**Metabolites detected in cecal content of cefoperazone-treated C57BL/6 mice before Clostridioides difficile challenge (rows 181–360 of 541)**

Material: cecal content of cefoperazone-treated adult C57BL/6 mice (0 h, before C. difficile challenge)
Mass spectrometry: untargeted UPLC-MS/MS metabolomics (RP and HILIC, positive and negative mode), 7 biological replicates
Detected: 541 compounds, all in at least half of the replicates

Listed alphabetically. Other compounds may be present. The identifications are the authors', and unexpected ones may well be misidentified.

FA 14:1
FA 17:0
FA 17:1
FA 18:3
FA 19:1
FA 20:0
FA 20:1
FA 20:2
FA 20:3
FA 22:1
FA 22:2
FA 22:5
FA 7:0
FA 8:0
Ferulic acid
Ferulic acid 4-sulfate
Feruloylputrescine
Ferulylglycine
Formiminoglutamic acid
Formononetin
Fructose
Fumaric acid
GABA
Galactaric acid
Galactonic acid
gamma-Glutamyl-epsilon-lysine
gamma-Glutamylalanine
gamma-Glutamylcysteine
gamma-Glutamylglutamic acid
gamma-Glutamylglutamine
gamma-Glutamylglycine
gamma-Glutamylhistidine
gamma-Glutamylisoleucine
gamma-Glutamylleucine
gamma-Glutamylmethionine
gamma-Glutamylphenylalanine
gamma-Glutamyltryptophan
gamma-Glutamyltyrosine
gamma-Glutamylvaline
gamma-Tocopherol or beta-Tocopherol
Genistein
Gentisic acid
Glucaric acid
Gluconic acid
Glucose
Glucuronic acid
Glutamic acid
Glutamic acid 5-methyl ester
Glutamine
Glutaminylleucine
Glutaric acid
Glutarylcarnitine
Glyceric acid
Glycerol
Glycerol 3-phosphate
Glycerophosphocholine
Glycerophosphoethanolamine
Glycerophosphoglycerol
Glycerophosphoinositol
Glycine
Glycitein
Glycitin
Glycylisoleucine
Glycylleucine
Glycylvaline
Guanidinosuccinic acid
Guanidoacetic acid
Guanine
Gulonic acid
Heme
Hexadecanedioic acid
Histamine
Histidine
Histidylalanine
Homocitrulline
Hyocholic acid
Hyodeoxycholic acid
Hypotaurine
Hypoxanthine
Imidazoleacetic acid
Imidazolelactic acid
Indolelactic acid
Inosine
Isobutyrylglycine
Isocitric lactone
Isoleucine
Isoleucylglycine
Isomaltose
Isovalerylcarnitine
Isovalerylglycine
Kynurenic acid
Kynurenine
Lactic acid
Lactobionic acid
Leucine
Leucylalanine
Leucylglutamine
Leucylglycine
Linoleic acid
Linoleoyl ethanolamide
LPA 16:0
LPC 16:0
LPC 18:0
LPC 18:1
LPC 18:2
LPC 18:3
LPC 24:0
LPE 16:0
LPE 18:0
LPE 18:1
LPE 18:2
LPE P-16:0
LPE P-18:0
LPE P-18:1
LPG 18:0
LPI 16:0
LPI 18:0
LPS 18:0
Lys-Leu
Lysine
Maleic acid
Malic acid
Malonic acid
Maltopentaose
Maltose
Maltotetraose
Maltotriose
Mannitol or Sorbitol
Methionine
Methionine sulfoxide
Methyl glucopyranoside
Methyl indole-3-acetate
Methylguanidine
Methylphosphate
Mevalonic acid
Mevalonolactone
MG 14:0
MG 15:0
MG 16:0
MG 18:1
MG 18:2
MG 18:3
MG 20:3
MG 20:4
MG 22:6
MGDG 16:0_18:2
myo-Inositol
Myristic acid
N-Acetyl-1-methylhistidine
N-Acetyl-3-methylhistidine
N-Acetyl-beta-alanine
N-Acetylalanine
N-Acetylarginine
N-Acetylasparagine
N-Acetylaspartic acid
N-Acetylaspartylglutamic acid
N-Acetylcadaverine
N-Acetylcarnosine
N-Acetylcitrulline
N-Acetylcysteine
N-Acetylglucosaminylasparagine
N-Acetylglutamic acid
N-Acetylglutamine
N-Acetylglycine
N-Acetylhistamine
N-Acetylhistidine
N-Acetylisoleucine
N-Acetylleucine
N-Acetylmethionine
N-Acetylmethionine sulfoxide
N-Acetylmuramic acid
N-Acetylneuraminic acid
N-Acetylphenylalanine
N-Acetylproline
N-Acetylputrescine
N-Acetylserine
N-Acetyltaurine
N-Acetylthreonine
N-Acetyltryptophan
N-Acetyltyrosine